Neurospora crassa tca-17 (L-lactate dehydrogenase)

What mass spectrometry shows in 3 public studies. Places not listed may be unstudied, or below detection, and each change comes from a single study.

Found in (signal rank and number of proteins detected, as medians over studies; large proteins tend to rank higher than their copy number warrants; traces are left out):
mycelium  no. 790 of 3600 (1 study)
conidia  no. 920 of 3600 (1 study)
cultured cells  no. 910 of 3200 (2 studies, 890 to 930)